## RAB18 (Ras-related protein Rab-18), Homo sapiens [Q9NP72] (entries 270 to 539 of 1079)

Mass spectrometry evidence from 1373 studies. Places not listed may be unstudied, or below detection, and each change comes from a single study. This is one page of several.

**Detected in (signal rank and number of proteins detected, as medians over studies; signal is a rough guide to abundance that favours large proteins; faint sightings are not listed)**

lung adenocarcinoma cells  rank 1400 of 7100 (2 studies, 750 to 2000)
EGI-1 cells  rank 1200 of 5800 (1 study)
DLD-1 cells  rank 1100 of 4200 (8 studies, middle half 860 to 1500)
N/TERT keratinocytes  rank 1100 of 4700 (1 study)
articular chondrocytes  rank 1400 of 7200 (1 study)
LPS141 cells  rank 1500 of 8200 (1 study)
myospheres  rank 820 of 2500 (1 study)
nasal mucosa  rank 1000 of 4000 (1 study)
liver  rank 1100 of 4700 (21 studies, middle half 930 to 1400)
Ewing sarcoma xenograft tumors (Homo sapiens with Mus musculus)  rank 1200 of 5600 (1 study)
SU.86.86 cells  rank 1500 of 7900 (1 study)
dorsal subventricular zone  rank 460 of 770 (1 study)
HEK293A cells  rank 1100 of 4400 (1 study)
liver sinusoidal endothelial cells  rank 1400 of 6800 (1 study)
brain microvascular endothelial cells  rank 1200 of 4900 (5 studies, 770 to 1300)
Hs 578T cells  rank 1300 of 5600 (2 studies, 1100 to 1400)
infrarenal aorta  rank 810 of 2300 (1 study)
epidermis  rank 720 of 1900 (5 studies, 330 to 1400)
KM12SM cells  rank 1400 of 6700 (1 study)
HAP1 cells  rank 1400 of 7000 (12 studies, middle half 1100 to 1600)
iPSC-derived cardiac cells  rank 1400 of 6800 (1 study)
293T cells (Homo sapiens with Severe acute respiratory syndrome coronavirus 2)  rank 1500 of 7600 (1 study)
A549 cells  rank 1300 of 6300 (27 studies, middle half 1000 to 1700)
OECM-1 cells  rank 1400 of 6700 (1 study)
A-498 cells  rank 1200 of 5300 (2 studies, 900 to 1600)
DKFZ-BT66 cells  rank 1300 of 5700 (1 study)
esophagus  rank 980 of 3400 (5 studies, 670 to 1500)
meibomian gland carcinoma cells  rank 1000 of 3800 (1 study)
HFFF-TERT fibroblasts  rank 1400 of 6900 (2 studies, 790 to 2000)
HBEC3-KT cells  rank 1200 of 4600 (1 study)
adipose tissue mast cells  rank 920 of 3000 (1 study)
bronchial epithelial cells (Homo sapiens with Severe acute respiratory syndrome-related coronavirus)  rank 1200 of 5400 (1 study)
stem cell-derived islets  rank 1200 of 4700 (1 study)
iPSC-derived neural cells  rank 1500 of 8300 (1 study)
THP-1 cells  rank 1200 of 5100 (15 studies, middle half 1000 to 1600)
NCI-H23 cells  rank 1300 of 5400 (2 studies, 1100 to 1400)
interventricular septum  rank 1300 of 5400 (1 study)
AML cells  rank 1300 of 5800 (4 studies, 580 to 1500)
U251 cells  rank 1300 of 5400 (3 studies, 960 to 2000)
LS180 cells  rank 1800 of 11000 (1 study)
LX-2 cells  rank 1500 of 7300 (2 studies, 1300 to 1600)
patient-derived tumoroids  rank 1400 of 6600 (1 study)
amnion  rank 790 of 2100 (1 study)
thyroid gland  rank 1100 of 4000 (3 studies, 890 to 1300)
MDA-MB-231-LM2 cells  rank 1300 of 5600 (1 study)
trophoblast stem cells  rank 1200 of 5200 (2 studies, 710 to 1800)
A549 cells (Homo sapiens with Simian adenovirus Y25 with Severe acute respiratory syndrome coronavirus 2)  rank 1400 of 6400 (1 study)
aortic endothelial cells  rank 1400 of 6100 (2 studies, 1100 to 1600)
astrocytes (Homo sapiens with Severe acute respiratory syndrome coronavirus 2)  rank 1300 of 5600 (1 study)
PC-3 and PC-3M cells  rank 890 of 2600 (1 study)
Calu-3 cells (Homo sapiens with Severe acute respiratory syndrome coronavirus 2)  rank 1500 of 7400 (4 studies, 1000 to 2000)
HK-2 cells  rank 1200 of 4600 (2 studies, 1000 to 1300)
skin fibroblasts  rank 1100 of 4100 (8 studies, middle half 740 to 1400)
dermal microvascular endothelial cells  rank 1400 of 6700 (2 studies, 1400 to 1500)
RD cells  rank 1600 of 7700 (2 studies, 1200 to 1900)
pleura  rank 1300 of 5500 (1 study)
Huh7 cells (Homo sapiens with Dengue virus)  rank 760 of 1800 (1 study)
MDA-MB-231 cells  rank 1200 of 4500 (37 studies, middle half 950 to 1500)
CA1 region of hippocampus  rank 1300 of 5300 (1 study)
astrocytes (Homo sapiens with Human immunodeficiency virus 1 with Severe acute respiratory syndrome coronavirus 2)  rank 1300 of 5600 (1 study)
diffuse intrinsic pontine glioma cells  rank 1000 of 3300 (1 study)
astrocytes  rank 1100 of 4000 (3 studies, 770 to 1200)
HCT-15 cells  rank 1400 of 5900 (2 studies, 790 to 1900)
cerebellar cortex  rank 500 of 790 (1 study)
TT cells  rank 1600 of 8100 (1 study)
Huh7 cells (Homo sapiens with MERS coronavirus)  rank 1500 of 6900 (1 study)
olfactory neuroepithelial cells  rank 960 of 2900 (1 study)
BE(2)-C cells  rank 1300 of 5400 (2 studies, 980 to 1600)
low-density neutrophils  rank 1000 of 3200 (1 study)
embryoid bodies  rank 1500 of 7200 (1 study)
SW480 cells  rank 1500 of 6700 (8 studies, middle half 970 to 1700)
RERF-LC-KJ cells  rank 1000 of 3300 (1 study)
colon cancer cells  rank 1400 of 6100 (1 study)
1BR3-hTERT cells  rank 1500 of 7400 (1 study)
fibroblasts (Homo sapiens with Murine respirovirus)  rank 1500 of 7300 (1 study)
pericytes (Homo sapiens with Human immunodeficiency virus 1 with Severe acute respiratory syndrome coronavirus 2)  rank 1400 of 6500 (1 study)
enteroids  rank 1400 of 6300 (1 study)
hepatocytes  rank 1100 of 3500 (7 studies, 940 to 1500)
brain endothelial cells  rank 1700 of 8500 (1 study)
kidney tubulointerstitium  rank 1500 of 6800 (1 study)
NCI-H1650 cells  rank 1000 of 3300 (1 study)
melanoma  rank 1500 of 7300 (3 studies, 1300 to 2300)
SK-OV-3 cells  rank 1200 of 4400 (4 studies, 530 to 2200)
trophectoderm-like cells  rank 1700 of 8600 (1 study)
intermediate monocytes  rank 1200 of 4100 (1 study)
VM-Cub-1 cells  rank 880 of 2400 (1 study)
osteosarcoma cells  rank 1500 of 7100 (1 study)
A549 cells (Homo sapiens with Influenza B virus)  rank 1300 of 5300 (1 study)
gastric cancer cell lines  rank 1600 of 7500 (1 study)
AC16 cells (Homo sapiens with Severe acute respiratory syndrome coronavirus 2)  rank 1200 of 4400 (1 study)
urinary bladder  rank 1200 of 4600 (1 study)
glioma stem cells  rank 1500 of 7000 (3 studies, 820 to 2100)
skin  rank 1000 of 3000 (11 studies, middle half 840 to 1200)
anus  rank 920 of 2600 (1 study)
midbrain organoids  rank 1200 of 4400 (2 studies, 900 to 1500)
HFFF-TERT fibroblasts (Homo sapiens with Human betaherpesvirus 5)  rank 1500 of 7000 (2 studies, 1500 to 1600)
HepG2 cells  rank 1400 of 6000 (20 studies, middle half 1100 to 2000)
SK-MEL-239 cells  rank 1300 of 4700 (1 study)
urothelial cells (Homo sapiens with BK polyomavirus)  rank 1600 of 7500 (1 study)
olfactory mucosa  rank 1100 of 3300 (1 study)
glioblastoma stem cells  rank 1000 of 2900 (2 studies, 510 to 1500)
Huh7 cells (Homo sapiens with Severe acute respiratory syndrome coronavirus 2)  rank 1400 of 5900 (2 studies, 1100 to 1700)
brain  rank 1300 of 4700 (5 studies, 770 to 1600)
LS1034 cells  rank 1600 of 7900 (1 study)
femoral artery  rank 1100 of 3600 (1 study)
UM-UC-3 cells  rank 1200 of 4100 (2 studies, 1100 to 1300)
vertebra bone marrow  rank 1400 of 5400 (1 study)
KARPAS-45 cells  rank 1100 of 3400 (1 study)
aortic valve  rank 1200 of 3800 (1 study)
PC-3 cells  rank 1400 of 5800 (10 studies, middle half 1200 to 1600)
colorectal adenoma  rank 1300 of 5200 (2 studies, 1300 to 1400)
MEL202 R625G-DEG cells  rank 1700 of 7900 (1 study)
Jurkat cells  rank 1400 of 5900 (18 studies, middle half 1300 to 1800)
1321N1 cells  rank 1900 of 11000 (1 study)
LN-229 cells  rank 1000 of 2900 (1 study)
451Lu cells  rank 1200 of 4000 (1 study)
Caco-2 cells  rank 1300 of 4900 (6 studies, 910 to 1800)
A1847 cells  rank 1200 of 4400 (1 study)
LUHMES cells  rank 1300 of 4700 (2 studies, 1200 to 1400)
THP-1 macrophages  rank 1300 of 4800 (8 studies, middle half 1200 to 1600)
iPSC-derived cardioids  rank 1300 of 4600 (1 study)
heart  rank 1000 of 2800 (5 studies, 640 to 1300)
Caki-2 cells  rank 1100 of 3300 (1 study)
drain fluid  rank 730 of 1500 (1 study)
urothelial cells  rank 1700 of 7500 (1 study)
kidney cortex  rank 1300 of 4600 (2 studies, 940 to 1700)
dermal lymphatic endothelial cells  rank 1300 of 4600 (1 study)
neuroblastoma cells  rank 920 of 2300 (2 studies, 430 to 1400)
Hep3B2.1-7 cells  rank 1600 of 6600 (1 study)
OE33 cells  rank 1400 of 5500 (1 study)
EA.hy926 cells  rank 1700 of 7900 (2 studies, 1200 to 2200)
meningioma  rank 890 of 2100 (1 study)
pericytes (Homo sapiens with Severe acute respiratory syndrome coronavirus 2)  rank 1500 of 6500 (1 study)
MRC-5 cells  rank 1300 of 4700 (2 studies, 730 to 1900)
iPSC-derived cardiomyocytes  rank 1300 of 4600 (8 studies, middle half 1100 to 1600)
SH-SY5Y cells  rank 1600 of 7300 (14 studies, middle half 1300 to 1800)
glomeruli  rank 1200 of 4000 (2 studies, 1100 to 1300)
carotid atherosclerotic plaque  rank 1100 of 3000 (2 studies, 980 to 1100)
T24 cells  rank 1500 of 5700 (3 studies, 1100 to 1700)
adipose-derived stem cells  rank 1100 of 3100 (1 study)
red blood cells  rank 560 of 840 (1 study)
SK-MEL-2 cells  rank 1700 of 8000 (1 study)
stem cell-derived cerebral organoids  rank 1400 of 5600 (1 study)
HFF-1 cells  rank 1300 of 4700 (4 studies, 340 to 1500)
epiretinal membrane  rank 660 of 1200 (1 study)
vertebra  rank 1500 of 5700 (1 study)
giant cell tumor of bone cells  rank 1600 of 7000 (1 study)
endothelial colony forming cells  rank 1800 of 8300 (1 study)
U1 cells (Homo sapiens with Human immunodeficiency virus 1)  rank 1600 of 6400 (1 study)
endometrial organoids  rank 640 of 1100 (1 study)
bone marrow mesenchymal stromal cells  rank 1400 of 4800 (2 studies, 900 to 1800)
left ventricle  rank 1400 of 5000 (5 studies, 640 to 1400)
3D bone model  rank 1100 of 3300 (1 study)
small airway  rank 1000 of 2600 (1 study)
HEK293 cells  rank 1500 of 6000 (47 studies, middle half 1100 to 1900)
embryo  rank 680 of 1200 (1 study)
SW1990 cells  rank 1600 of 7000 (1 study)
liver endothelial cells  rank 1800 of 8400 (1 study)
prefrontal cortex  rank 800 of 1600 (3 studies, 720 to 1100)
high-grade glioma  rank 1300 of 4600 (1 study)
peripheral blood AML blasts  rank 1500 of 5500 (1 study)
cortical organoids  rank 1400 of 4900 (4 studies, 820 to 2000)
dental pulp stem cells  rank 1300 of 4400 (1 study)
synovial membrane  rank 1700 of 7000 (1 study)
H1299 cells  rank 1700 of 7300 (3 studies, 1000 to 1700)
pancreatic duct-like organoids  rank 1400 of 5200 (2 studies, 1400 to 1500)
Huh-7 Lunet cells  rank 1000 of 2700 (1 study)
skin mast cells  rank 1100 of 2900 (1 study)
kidney organoids  rank 1200 of 3800 (2 studies)
KGN cells  rank 1300 of 4100 (3 studies, 1200 to 1800)
chronic lymphocytic leukemia cells  rank 1300 of 4000 (2 studies, 810 to 1700)
OV81.2 cells  rank 1700 of 7200 (1 study)
left atrium  rank 1500 of 5300 (1 study)
BT-549 cells  rank 1500 of 5900 (4 studies, 520 to 1900)
SK-N-BE(2)-C cells  rank 1400 of 4700 (1 study)
iPSC-derived retinal pigment epithelium  rank 1700 of 7600 (1 study)
hippocampus  rank 1300 of 4100 (4 studies, 720 to 1700)
HFFF2 cells  rank 1600 of 6700 (1 study)
HUVEC-CS cells  rank 1500 of 5900 (1 study)
ERα-CALUX cells  rank 1400 of 4700 (1 study)
HCC38 cells  rank 620 of 960 (1 study)
cardiac endothelial cells  rank 1800 of 8400 (1 study)
hESC-derived organoids  rank 1700 of 7200 (1 study)
NCI-H1568 cells  rank 1700 of 7200 (1 study)
JSQ-3 cells  rank 1200 of 3300 (1 study)
TIG-3 cells  rank 1700 of 6700 (1 study)
GP2d cells  rank 1600 of 6200 (1 study)
Ishikawa cells  rank 1500 of 5400 (2 studies, 840 to 2100)
KM12L4a cells  rank 1500 of 5600 (1 study)
HaCaT cells (Homo sapiens with Human alphaherpesvirus 1)  rank 1500 of 5800 (1 study)
MKL-1 cells (Homo sapiens with Merkel cell polyomavirus)  rank 1300 of 3900 (1 study)
HaCaT cells  rank 1600 of 5800 (5 studies, 1100 to 2000)
SKOV3-IP1 cells  rank 1600 of 6300 (1 study)
lung microvascular endothelial cells  rank 1400 of 4600 (1 study)
MDA-MB-436 cells  rank 830 of 1600 (1 study)
SCC61 cells  rank 1200 of 3300 (1 study)
WI-38 cells  rank 1000 of 2500 (1 study)
prostate  rank 1000 of 2500 (3 studies, 860 to 1200)
HCT116 cells  rank 1500 of 5400 (32 studies, middle half 1200 to 1800)
KMS-34 cells  rank 1400 of 4700 (1 study)
pelvis  rank 1500 of 5400 (1 study)
skeletal muscle  rank 1200 of 3200 (7 studies, 1000 to 2100)
oral squamous cell carcinoma tissue  rank 850 of 1700 (1 study)
Huh7 cells (Homo sapiens with Poliovirus)  rank 870 of 1800 (1 study)
meninges  rank 1100 of 2800 (2 studies, 780 to 1400)
intestine  rank 1100 of 2600 (1 study)
HMy2.C1R cells  rank 1800 of 7700 (1 study)
LM3 cells  rank 1500 of 5300 (1 study)
blood outgrowth endothelial cells  rank 1900 of 8300 (1 study)
surgical drain fluid  rank 860 of 1700 (1 study)
RMG-1 cells  rank 1100 of 2500 (1 study)
craniopharyngioma  rank 1300 of 3600 (1 study)
pancreatic tumor  rank 1500 of 5100 (4 studies, 1200 to 2000)
honeycomb cyst airway  rank 1200 of 3500 (1 study)
myoblasts (Homo sapiens with Zika virus)  rank 1200 of 3300 (1 study)
right atrial appendage  rank 1300 of 3900 (1 study)
bladder cancer cell lines  rank 1500 of 4900 (1 study)
cardiac fibroblasts  rank 1200 of 3200 (2 studies, 1000 to 1300)
SK-N-BE(2) cells  rank 1700 of 6600 (2 studies, 1300 to 2100)
A375R cells  rank 1600 of 5600 (1 study)
lung tumor  rank 1500 of 4700 (5 studies, 1000 to 1800)
Panc-1 cells  rank 1700 of 6600 (5 studies, 950 to 2600)
head and neck squamous cell carcinoma tumor  rank 2000 of 9200 (1 study)
ileum  rank 1300 of 3500 (1 study)
RKO cells  rank 1500 of 5200 (9 studies, middle half 1300 to 1900)
bone marrow stromal stem cells  rank 1300 of 3700 (1 study)
hepatocyte spheroids  rank 1200 of 3200 (3 studies, 930 to 1300)
ECRF24 cells  rank 1200 of 3300 (1 study)
Caco-2 cells (Homo sapiens with Severe acute respiratory syndrome coronavirus 2)  rank 1500 of 5100 (4 studies, 890 to 2000)
SW1463 cells  rank 2000 of 8600 (1 study)
skeletal muscle myotubes  rank 1200 of 3400 (2 studies, 1100 to 1400)
glomerulus  rank 1200 of 2900 (2 studies, 1100 to 1300)
LP-1 cells  rank 1900 of 8100 (1 study)
iPSC-derived myoblasts  rank 1600 of 5700 (1 study)
left atrial appendage  rank 1000 of 2200 (1 study)
prostate tumor xenograft  rank 830 of 1500 (1 study)
endometrium  rank 1400 of 4000 (1 study)
CD4+CCR6+ T cells  rank 1500 of 5000 (1 study)
GSC456 glioblastoma stem cells  rank 1800 of 7000 (1 study)
lentoid bodies  rank 2000 of 8700 (1 study)
OVCAR-8 cells  rank 1700 of 6000 (3 studies, 1200 to 2300)
MNT-1 cells  rank 1700 of 5800 (2 studies, 1100 to 2200)
H226 cells  rank 1200 of 3100 (1 study)
bone marrow  rank 1400 of 3800 (2 studies, 1100 to 1600)
iPSC-derived podocytes  rank 1300 of 3400 (1 study)
A549 cells (Homo sapiens with Severe acute respiratory syndrome coronavirus 2)  rank 1400 of 4100 (4 studies, 1300 to 1800)
SW620 cells  rank 1800 of 6700 (4 studies, 320 to 2400)
HLE-B3 cells  rank 1500 of 4600 (1 study)
ReN-derived astrocytes  rank 1100 of 2300 (1 study)
peripheral blood leukemia cells  rank 1700 of 5600 (3 studies, 1500 to 1700)
T2 cells  rank 1500 of 4700 (1 study)
Kasumi-1 cells  rank 1600 of 5200 (2 studies, 1500 to 1700)
premotor cortex  rank 1300 of 3700 (1 study)
VL-17A cells  rank 1700 of 6100 (1 study)
HepaRG cells  rank 1000 of 2200 (3 studies, 480 to 1200)
tear fluid  rank 1200 of 3000 (3 studies, 840 to 1300)
MIA PaCa-2 cells  rank 1700 of 6100 (9 studies, middle half 1400 to 1800)
ME-1 cells  rank 1700 of 5800 (1 study)
heart left ventricle  rank 1200 of 3100 (5 studies, 570 to 1500)
iPS cells  rank 1300 of 3400 (5 studies, 1100 to 1600)
saliva  rank 770 of 1200 (1 study)
MDA-MB-468 cells  rank 1700 of 5600 (5 studies, 1100 to 2200)
SK-MEL-28 cells  rank 1900 of 7000 (2 studies, 1600 to 2200)
C-28/I2 cells  rank 1400 of 3800 (1 study)
HT-1080 cells  rank 1600 of 5000 (5 studies, 710 to 1800)
HMC3 cells  rank 2000 of 8100 (2 studies, 1500 to 2500)
Caki-1 cells  rank 1200 of 2800 (2 studies, 1100 to 1300)
transplanted colon organoids  rank 1500 of 4700 (1 study)
AsPC-1 cells  rank 1600 of 5300 (2 studies, 1600 to 1700)
monocytes (Homo sapiens with Zika virus)  rank 1200 of 2800 (1 study)